Human H9 embryonic stem cells converting to NGN2-induced neurons: day 10 versus undifferentiated cells (1 to 294 of 6176)

Human H9 embryonic stem cells were converted into neurons by doxycycline-driven expression of NGN2, a proneural transcription factor that pushes stem cells toward an excitatory neuron-like fate within days. Whole-cell proteomes at day 10 of this conversion are compared with the starting, undifferentiated stem cells. The study used this system to follow how the endoplasmic reticulum is remodelled as cells acquire neuronal shape.

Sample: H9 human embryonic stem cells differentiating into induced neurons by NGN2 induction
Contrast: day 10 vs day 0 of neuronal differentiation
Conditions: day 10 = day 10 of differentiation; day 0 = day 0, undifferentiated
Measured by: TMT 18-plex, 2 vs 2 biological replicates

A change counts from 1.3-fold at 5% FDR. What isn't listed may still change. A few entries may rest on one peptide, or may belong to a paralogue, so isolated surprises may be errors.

Of 8558 proteins compared, 3156 were higher and 3020 lower in “day 10” than in “day 0”.

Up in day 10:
Beta-1,4 N-acetylgalactosaminyltransferase 1 (B4GALNT1): 210x, 2/2 agree; Alpha-internexin (INA): 170x, 2/2 agree; Catalase (CAT): 170x, 2/2 agree; Actin-like protein 6B (ACTL6B): 170x, 2/2 agree; PDZ and LIM domain protein 3 (PDLIM3): 160x, 2/2 agree; Arylsulfatase F (ARSF): 140x, 2/2 agree; High affinity nerve growth factor receptor (NTRK1): 97x, 2/2 agree; Vesicular acetylcholine transporter (SLC18A3): 89x, 2/2 agree; Cyclin-dependent kinase 4 inhibitor C (CDKN2C): 86x, 2/2 agree; Transcription factor COE1 (EBF1): 74x, 2/2 agree; Major vault protein (MVP): 62x, 2/2 agree; POU domain, class 3, transcription factor 2 (POU3F2): 60x, 2/2 agree; Neurofilament light polypeptide (NEFL): 57x, 2/2 agree; ELAV-like protein 3 (ELAVL3): 55x, 2/2 agree.
Vesicular glutamate transporter 1 (SLC17A7): 54x, 2/2 agree; Palmdelphin (PALMD): 53x, 2/2 agree; P2X purinoceptor 3 (P2RX3): 52x, 2/2 agree; Synaptic vesicle 2-related protein (SVOP): 50x, 2/2 agree; Contactin-2 (CNTN2): 48x, 2/2 agree; Transcription factor COE3 (EBF3): 47x, 2/2 agree; Transgelin-3 (TAGLN3): 47x, 2/2 agree; Sphingomyelin phosphodiesterase 3 (SMPD3): 46x, 2/2 agree; Transforming growth factor beta-2 proprotein (TGFB2): 44x, 2/2 agree; Fructose-bisphosphate aldolase B (ALDOB): 43x, 2/2 agree; Ornithine decarboxylase (ODC1): 40x, 2/2 agree; Neuron-specific calcium-binding protein hippocalcin (HPCA): 39x, 2/2 agree; G protein-coupled receptor kinase 5 (GRK5): 39x, 2/2 agree; XK-related protein 7 (XKR7): 39x, 2/2 agree.
Secretogranin-1 (CHGB): 38x, 2/2 agree; Brain acid soluble protein 1 (BASP1): 38x, 2/2 agree; Neuropilin-1 (NRP1): 37x, 2/2 agree; Synaptophysin (SYP): 37x, 2/2 agree; FSD1-like protein (FSD1L): 36x, 2/2 agree; Protein phosphatase EYA4 (EYA4): 35x, 2/2 agree; Formin-2 (FMN2): 34x, 2/2 agree; Zinc finger E-box-binding homeobox 2 (ZEB2): 34x, 2/2 agree; Transmembrane protein 169 (TMEM169): 34x, 2/2 agree; Polypeptide N-acetylgalactosaminyltransferase 9 (GALNT9): 33x, 2/2 agree; Neurofilament medium polypeptide (NEFM): 33x, 2/2 agree; Neuronal migration protein doublecortin (DCX): 32x, 2/2 agree; Neuronal acetylcholine receptor subunit beta-4 (CHRNB4): 30x, 2/2 agree; Sulfotransferase 4A1 (SULT4A1): 28x, 2/2 agree.
Ras and Rab interactor 2 (RIN2): 27x, 2/2 agree; Sodium/calcium exchanger 2 (SLC8A2): 27x, 2/2 agree; Protein S100-A1 (S100A1): 26x, 2/2 agree; Neurabin-1 (PPP1R9A): 26x, 2/2 agree; Cell adhesion molecule 3 (CADM3): 26x, 2/2 agree; MAGUK p55 subfamily member 3 (MPP3): 26x, 2/2 agree; IQ motif and SEC7 domain-containing protein 3 (IQSEC3): 26x, 2/2 agree; Paired box protein Pax-5 (PAX5): 26x, 2/2 agree; C->U-editing enzyme APOBEC-2 (APOBEC2): 26x, 2/2 agree; Very long chain fatty acid elongase 2 (ELOVL2): 25x, 2/2 agree; Serine/threonine-protein kinase DCLK2 (DCLK2): 25x, 2/2 agree; ELAV-like protein 2 (ELAVL2): 25x, 2/2 agree; Beta-chimaerin (CHN2): 25x, 2/2 agree; Neurocalcin-delta (NCALD): 25x, 2/2 agree.
Amyloid-beta A4 precursor protein-binding family B member 3 (APBB3): 24x, 2/2 agree; Glutathione hydrolase 5 proenzyme (GGT5): 24x, 2/2 agree; G protein-regulated inducer of neurite outgrowth 3 (GPRIN3): 24x, 2/2 agree; Isoform of Q96JN0, Ligand-dependent corepressor (LCOR): 24x, 2/2 agree; Secretogranin-2 (SCG2): 24x, 2/2 agree; Ciliary neurotrophic factor receptor subunit alpha (CNTFR): 23x, 2/2 agree; Cell adhesion molecule 1 (CADM1): 23x, 2/2 agree; Proline-rich transmembrane protein 1 (PRRT1): 23x, 2/2 agree; Contactin-4 (CNTN4): 23x, 2/2 agree; Neurabin-2 (PPP1R9B): 23x, 2/2 agree; Protein NipSnap homolog 3B (NIPSNAP3B): 23x, 2/2 agree; Phostensin (PPP1R18): 23x, 2/2 agree; Capping protein-inhibiting regulator of actin dynamics (CRACD): 23x, 2/2 agree; Retinol-binding protein 1 (RBP1): 23x, 2/2 agree.
Regulator of G-protein signaling 10 (RGS10): 23x, 2/2 agree; Serine/threonine-protein kinase NIM1 (NIM1K): 22x, 2/2 agree; Protein phosphatase EYA2 (EYA2): 22x, 2/2 agree; Complexin-1 (CPLX1): 22x, 2/2 agree; Neurotrophic factor BDNF precursor form (BDNF): 21x, 2/2 agree; ELAV-like protein 4 (ELAVL4): 21x, 2/2 agree; Poly(rC)-binding protein 4 (PCBP4): 21x, 2/2 agree; LIM domain-binding protein 3 (LDB3): 20x, 2/2 agree; Microtubule-associated protein tau (MAPT): 20x, 2/2 agree; Syntaxin-1A (STX1A): 20x, 2/2 agree; Epididymis-specific alpha-mannosidase (MAN2B2): 20x, 2/2 agree; Cyclin-dependent kinase inhibitor 1B (CDKN1B): 20x, 2/2 agree; Angiotensinogen (AGT): 20x, 2/2 agree; Potassium voltage-gated channel subfamily B member 2 (KCNB2): 20x, 2/2 agree.
Protein sidekick-1 (SDK1): 20x, 2/2 agree; Kalirin (KALRN): 20x, 2/2 agree; Supervillin (SVIL): 19x, 2/2 agree; Lysyl oxidase homolog 4 (LOXL4): 19x, 2/2 agree; Protein RUFY3 (RUFY3): 19x, 2/2 agree; Dynamin-1 (DNM1): 19x, 2/2 agree; Semaphorin-3C (SEMA3C): 19x, 2/2 agree; SLIT and NTRK-like protein 1 (SLITRK1): 19x, 2/2 agree; Exonuclease mut-7 homolog (EXD3): 19x, 2/2 agree; Tubulin polymerization-promoting protein family member 3 (TPPP3): 19x, 2/2 agree; COUP transcription factor 2 (NR2F2): 19x, 2/2 agree; Kv channel-interacting protein 4 (KCNIP4): 18x, 2/2 agree; Contactin-3 (CNTN3): 18x, 2/2 agree; Thyrotropin-releasing hormone-degrading ectoenzyme (TRHDE): 18x, 2/2 agree.
Metabotropic glutamate receptor 2 (GRM2): 18x, 2/2 agree; SH2 domain-containing adapter protein D (SHD): 17x, 2/2 agree; Potassium voltage-gated channel subfamily KQT member 2 (KCNQ2): 17x, 2/2 agree; GREB1-like protein (GREB1L): 17x, 2/2 agree; Thrombospondin-3 (THBS3): 17x, 2/2 agree; Laminin subunit alpha-2 (LAMA2): 17x, 2/2 agree; Extracellular tyrosine-protein kinase PKDCC (PKDCC): 16x, 2/2 agree; Medium-chain acyl-CoA ligase ACSF2, mitochondrial (ACSF2): 16x, 2/2 agree; Cadherin-15 (CDH15): 16x, 2/2 agree; Glutamate receptor 2 (GRIA2): 16x, 2/2 agree; Phytanoyl-CoA hydroxylase-interacting protein-like (PHYHIPL): 16x, 2/2 agree; Complexin-2 (CPLX2): 16x, 2/2 agree; Cartilage acidic protein 1 (CRTAC1): 16x, 2/2 agree; Glutathione S-transferase Mu 3 (GSTM3): 16x, 2/2 agree.
Voltage-gated inwardly rectifying potassium channel KCNH7 (KCNH7): 15x, 2/2 agree; Transmembrane protein 132E (TMEM132E): 15x, 2/2 agree; Atrial natriuretic peptide receptor 2 (NPR2): 15x, 2/2 agree; Protocadherin-9 (PCDH9): 15x, 2/2 agree; Drebrin (DBN1): 15x, 2/2 agree; N-terminal EF-hand calcium-binding protein 2 (NECAB2): 15x, 2/2 agree; Protein phosphatase 1 regulatory subunit 17 (PPP1R17): 15x, 2/2 agree; Leiomodin-1 (LMOD1): 14x, 2/2 agree; LIM domain and actin-binding protein 1 (LIMA1): 14x, 2/2 agree; cGMP-dependent protein kinase 1 (PRKG1): 14x, 2/2 agree; Homer protein homolog 3 (HOMER3): 14x, 2/2 agree; Rab GDP dissociation inhibitor alpha (GDI1): 14x, 2/2 agree; Dihydropyrimidinase-related protein 5 (DPYSL5): 14x, 2/2 agree; Neurogenin-2 (NEUROG2): 14x, 2/2 agree.
Sarcalumenin (SRL): 14x, 2/2 agree; Plexin-A3 (PLXNA3): 14x, 2/2 agree; Glycerophosphocholine phosphodiesterase GPCPD1 (GPCPD1): 14x, 2/2 agree; ATP-binding cassette sub-family D member 2 (ABCD2): 14x, 2/2 agree; Leucine-rich repeat-containing protein 24 (LRRC24): 14x, 2/2 agree; Tenascin (TNC): 14x, 2/2 agree; Protein NDRG1 (NDRG1): 14x, 2/2 agree; Dachshund homolog 1 (DACH1): 14x, 2/2 agree; Adhesion G-protein coupled receptor G1 (ADGRG1): 14x, 2/2 agree; BTB/POZ domain-containing protein 17 (BTBD17): 14x, 2/2 agree; F-box/LRR-repeat protein 16 (FBXL16): 14x, 2/2 agree; Ras-related protein Rab-26 (RAB26): 14x, 2/2 agree; Forkhead box protein P2 (FOXP2): 14x, 2/2 agree; Teneurin-4 (TENM4): 13x, 2/2 agree.
Zinc finger and BTB domain-containing protein 18 (ZBTB18): 13x, 2/2 agree; V-type proton ATPase subunit G 2 (ATP6V1G2): 13x, 2/2 agree; Glutamate receptor 3 (GRIA3): 13x, 2/2 agree; Zinc finger E-box-binding homeobox 1 (ZEB1): 13x, 2/2 agree; Carboxypeptidase E (CPE): 13x, 2/2 agree.

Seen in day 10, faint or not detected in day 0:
Suppression of tumorigenicity 18 protein (ST18): 2/2 replicates; Neuronal acetylcholine receptor subunit alpha-3 (CHRNA3): 2/2 replicates.

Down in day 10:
LINE-1 type transposase domain-containing protein 1 (L1TD1): 770x, 2/2 agree; RNA-binding protein with multiple splicing 2 (RBPMS2): 250x, 2/2 agree; AP-1 complex subunit mu-2 (AP1M2): 180x, 2/2 agree; Protein FAM83G (FAM83G): 160x, 2/2 agree; Indoleamine 2,3-dioxygenase 1 (IDO1): 150x, 2/2 agree; Cadherin-3 (CDH3): 120x, 2/2 agree; Anosmin-1 (ANOS1): 110x, 2/2 agree; Cytochrome P450 2S1 (CYP2S1): 100x, 2/2 agree; Zinc finger and SCAN domain-containing protein 10 (ZSCAN10): 95x, 2/2 agree; Kelch domain-containing protein 7A (KLHDC7A): 91x, 2/2 agree; Ras-related protein Rab-25 (RAB25): 89x, 2/2 agree; Claudin-6 (CLDN6): 79x, 2/2 agree; Cadherin-1 (CDH1): 77x, 2/2 agree; Protein Cripto (CRIPTO): 76x, 2/2 agree; Polypeptide N-acetylgalactosaminyltransferase 3 (GALNT3): 71x, 2/2 agree; Dipeptidase 1 (DPEP1): 71x, 2/2 agree; DNA (cytosine-5)-methyltransferase 3B (DNMT3B): 67x, 2/2 agree; Ras-related protein Rab-17 (RAB17): 58x, 2/2 agree; Uncharacterized protein C6orf132 (C6orf132): 57x, 2/2 agree; BTB/POZ domain-containing protein KCTD14 (KCTD14): 57x, 2/2 agree; Apoptosis-associated speck-like protein containing a CARD (PYCARD): 55x, 2/2 agree; Vertnin (VRTN): 54x, 2/2 agree; Occludin (OCLN): 51x, 2/2 agree; Developmental pluripotency-associated protein 4 (DPPA4): 45x, 2/2 agree; Epithelial cell adhesion molecule (EPCAM): 45x, 2/2 agree; Protein FAM83F (FAM83F): 41x, 2/2 agree; S-adenosylmethionine synthase isoform type-1 (MAT1A): 37x, 2/2 agree; Adenylate kinase 4, mitochondrial (AK4): 36x, 2/2 agree; Retinoic acid receptor responder protein 2 (RARRES2): 35x, 2/2 agree; Integrin beta-5 (ITGB5): 35x, 2/2 agree.
Coiled-coil domain-containing protein 141 (CCDC141): 35x, 2/2 agree; Excitatory amino acid transporter 1 (SLC1A3): 34x, 2/2 agree; Sodium-coupled neutral amino acid symporter 2 (SLC38A2): 34x, 2/2 agree; Galanin peptides (GAL): 33x, 2/2 agree; Rho guanine nucleotide exchange factor 16 (ARHGEF16): 32x, 2/2 agree; Transgelin (TAGLN): 31x, 2/2 agree; Eukaryotic translation initiation factor 4E type 1B (EIF4E1B): 31x, 2/2 agree; Engulfment and cell motility protein 3 (ELMO3): 30x, 2/2 agree; Fibroblast growth factor-binding protein 3 (FGFBP3): 30x, 2/2 agree; Filamin-binding LIM protein 1 (FBLIM1): 30x, 2/2 agree; Arf-GAP with Rho-GAP domain, ANK repeat and PH domain-containing protein 3 (ARAP3): 29x, 2/2 agree; Torsin-4A (TOR4A): 29x, 2/2 agree; Prostasin (PRSS8): 29x, 2/2 agree; Fibroblast growth factor receptor 4 (FGFR4): 29x, 2/2 agree; Ensconsin (MAP7): 29x, 2/2 agree; Matrix metalloproteinase-25 (MMP25): 29x, 2/2 agree; Junctional adhesion molecule A (F11R): 28x, 2/2 agree; PRR5-ARHGAP8 readthrough, PRR5-ARHGAP8 readthrough (PRR5-ARHGAP8): 28x, 2/2 agree; Vascular endothelial growth factor receptor 2 (KDR): 28x, 2/2 agree; Ephrin type-A receptor 1 (EPHA1): 28x, 2/2 agree; Protein lin-28 homolog A (LIN28A): 27x, 2/2 agree; Calponin-1 (CNN1): 26x, 2/2 agree; Ras-related protein Rab-19 (RAB19): 26x, 2/2 agree; Peroxisomal sarcosine oxidase (PIPOX): 26x, 2/2 agree; Mid1-interacting protein 1 (MID1IP1): 25x, 2/2 agree; Desmoglein-2 (DSG2): 25x, 2/2 agree; Immunoglobulin superfamily member 1 (IGSF1): 25x, 2/2 agree; Kunitz-type protease inhibitor 1 (SPINT1): 25x, 2/2 agree; PR domain zinc finger protein 14 (PRDM14): 24x, 2/2 agree; Epithelial splicing regulatory protein 1 (ESRP1): 24x, 2/2 agree.
Integrin alpha-6 (ITGA6): 23x, 2/2 agree; Alkaline phosphatase, tissue-nonspecific isozyme (ALPL): 23x, 2/2 agree; Sal-like protein 2 (SALL2): 23x, 2/2 agree; Acid sphingomyelinase-like phosphodiesterase 3b (SMPDL3B): 23x, 2/2 agree; Ribosomal protein eL22-like (RPL22L1): 23x, 2/2 agree; Proteasome subunit beta type-8 (PSMB8): 22x, 2/2 agree; HLA class II histocompatibility antigen gamma chain (CD74): 22x, 2/2 agree; Sodium- and chloride-dependent taurine transporter (SLC6A6): 21x, 2/2 agree; Caveolae-associated protein 3 (CAVIN3): 21x, 2/2 agree; Periplakin (PPL): 21x, 2/2 agree; Tropomyosin alpha-1 chain (TPM1): 21x, 2/2 agree; Testis development-related protein (TDRP): 21x, 2/2 agree; Gasdermin-D (GSDMD): 21x, 2/2 agree; BAR/IMD domain-containing adapter protein 2-like 1 (BAIAP2L1): 20x, 2/2 agree; PTB domain-containing engulfment adapter protein 1 (GULP1): 20x, 2/2 agree; Tandem C2 domains nuclear protein (TC2N): 20x, 2/2 agree; DNA dC->dU-editing enzyme APOBEC-3B (APOBEC3B): 20x, 2/2 agree; Left-right determination factor 2 (LEFTY2): 20x, 2/2 agree; Collagen alpha-1(XVIII) chain (COL18A1): 20x, 2/2 agree; Plexin domain-containing protein 2 (PLXDC2): 20x, 2/2 agree; Prostacyclin synthase (PTGIS): 19x, 2/2 agree; Secreted frizzled-related protein 2 (SFRP2): 19x, 2/2 agree; Extracellular matrix organizing protein FRAS1 (FRAS1): 19x, 2/2 agree; DNA-directed RNA polymerase III subunit RPC7 (POLR3G): 19x, 2/2 agree; Glycosyltransferase 8 domain-containing protein 2 (GLT8D2): 19x, 2/2 agree; Cationic amino acid transporter 3 (SLC7A3): 19x, 2/2 agree; Tyrosine-protein kinase Lck (LCK): 19x, 2/2 agree; Beta-1-syntrophin (SNTB1): 19x, 2/2 agree; SH3 and multiple ankyrin repeat domains protein 2 (SHANK2): 18x, 2/2 agree; Podocalyxin (PODXL): 18x, 2/2 agree.
Plastin-2 (LCP1): 17x, 2/2 agree; Protein LRATD2 (LRATD2): 17x, 2/2 agree; Sortilin-related receptor (SORL1): 17x, 2/2 agree; Inositol 1,4,5-trisphosphate-gated calcium channel ITPR3 (ITPR3): 17x, 2/2 agree; Transmembrane ascorbate-dependent reductase CYB561 (CYB561): 17x, 2/2 agree; Microsomal glutathione S-transferase 1 (MGST1): 17x, 2/2 agree; Interferon-induced transmembrane protein 3 (IFITM3): 17x, 2/2 agree; Volume-regulated anion channel subunit LRRC8E (LRRC8E): 16x, 2/2 agree; Gap junction alpha-1 protein (GJA1): 16x, 2/2 agree; Annexin A1 (ANXA1): 16x, 2/2 agree; Protein sel-1 homolog 3 (SEL1L3): 16x, 2/2 agree; FHF complex subunit HOOK-interacting protein 1A (FHIP1A): 16x, 2/2 agree; Specifically androgen-regulated gene protein (SARG): 16x, 2/2 agree; Annexin A3 (ANXA3): 16x, 2/2 agree; Thyroid receptor-interacting protein 6 (TRIP6): 15x, 2/2 agree; CD9 antigen (CD9): 15x, 2/2 agree; Calpain-6 (CAPN6): 15x, 2/2 agree; Catechol O-methyltransferase (COMT): 14x, 2/2 agree; Very low-density lipoprotein receptor (VLDLR): 14x, 2/2 agree; RAS guanyl-releasing protein 2 (RASGRP2): 14x, 2/2 agree; LLGL scribble cell polarity complex component 2 (LLGL2): 13x, 2/2 agree; Antigen peptide transporter 2 (TAP2): 13x, 2/2 agree; Dual specificity protein phosphatase 6 (DUSP6): 13x, 2/2 agree; Rho family-interacting cell polarization regulator 2 (RIPOR2): 13x, 2/2 agree; Epidermal growth factor receptor kinase substrate 8-like protein 1 (EPS8L1): 13x, 2/2 agree; Prominin-1 (PROM1): 12x, 2/2 agree; Protein mono-ADP-ribosyltransferase PARP14 (PARP14): 12x, 2/2 agree; Ladinin-1 (LAD1): 12x, 2/2 agree; Ubiquitin-like protein ISG15 (ISG15): 12x, 2/2 agree; Protein kinase C eta type (PRKCH): 12x, 2/2 agree.
Pleckstrin homology domain-containing family G member 4B (PLEKHG4B): 12x, 2/2 agree; Solute carrier family 2, facilitated glucose transporter member 1 (SLC2A1): 12x, 2/2 agree; PRKC apoptosis WT1 regulator protein (PAWR): 12x, 2/2 agree; Protein Niban 1 (NIBAN1): 12x, 2/2 agree; Neurotensin/neuromedin N (NTS): 12x, 2/2 agree; Endothelial protein C receptor (PROCR): 12x, 2/2 agree; 11-beta-hydroxysteroid dehydrogenase type 2 (HSD11B2): 12x, 2/2 agree; Receptor tyrosine-protein kinase erbB-2 (ERBB2): 12x, 2/2 agree; Protein FAM83D (FAM83D): 12x, 2/2 agree; Rho guanine nucleotide exchange factor 39 (ARHGEF39): 11x, 2/2 agree; Coxsackievirus and adenovirus receptor (CXADR): 11x, 2/2 agree; Protein S100-A4 (S100A4): 11x, 2/2 agree; Hyaluronan mediated motility receptor (HMMR): 11x, 2/2 agree; LINE-1 retrotransposable element ORF1 protein (L1RE1): 11x, 2/2 agree; Interferon regulatory factor 6 (IRF6): 11x, 2/2 agree; Glutamine--fructose-6-phosphate aminotransferase [isomerizing] 2 (GFPT2): 11x, 2/2 agree; E3 ubiquitin-protein ligase TRIM22 (TRIM22): 11x, 2/2 agree; Tapasin (TAPBP): 11x, 2/2 agree; Protein kinase C and casein kinase substrate in neurons protein 3 (PACSIN3): 11x, 2/2 agree; Rho-related GTP-binding protein RhoE (RND3): 11x, 2/2 agree; UDP-glucuronosyltransferase 3A2 (UGT3A2): 10x, 2/2 agree; NACHT, LRR and PYD domains-containing protein 2 (NLRP2): 10x, 2/2 agree; Interferon-related developmental regulator 2 (IFRD2): 10x, 2/2 agree; Thiamine transporter 1 (SLC19A2): 10x, 2/2 agree.

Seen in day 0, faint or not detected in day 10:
Xylosyl- and glucuronyltransferase LARGE2 (LARGE2): 2/2 replicates; Nuclear factor erythroid 2-related factor 3 (NFE2L3): 2/2 replicates; Phospholipid phosphatase 2 (PLPP2): 2/2 replicates.

Proteins typical of pluripotent stem cells, such as L1TD1, DPPA4, DNMT3B, CRIPTO and ZSCAN10, fall sharply, as do epithelial junction proteins including E-cadherin, EpCAM, occludin and claudin-6. The rising proteins are dominated by neuronal markers: alpha-internexin, neurofilament light chain, ELAVL3, the vesicular glutamate transporter VGLUT1 and contactin-2. NTRK1 and P2RX3, usually associated with sensory neurons, also increase, a feature sometimes seen in NGN2-induced neurons.